# Transcription termination/antitermination protein NusA (nusA), Clostridioides difficile

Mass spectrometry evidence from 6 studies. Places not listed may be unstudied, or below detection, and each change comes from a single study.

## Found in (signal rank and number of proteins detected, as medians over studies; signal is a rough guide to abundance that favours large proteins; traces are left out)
cultured cells: no. 280 of 1600 (3 studies, 270 to 340)
cultured cells (Clostridioides difficile with Agathobacter rectalis): no. 390 of 1700 (1 study)
spores: no. 490 of 1100 (1 study)

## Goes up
spores of Clostridioides difficile 630 vs vegetative cells of Clostridioides difficile 630 grown in culture; spores vs vegetative cells: 3.6× (n=3)

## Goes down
Clostridioides difficile ATCC 9689 cells grown in RCM medium in a transwell bottom chamber; co-culture with Bifidobacterium longum (separated by transwell membrane, 10 h) vs monoculture: 1.8× (n=4)
Clostridioides difficile 630 grown anaerobically in mGAM medium; co-culture with Agathobacter rectalis vs mono-culture: 1.5× (n=4)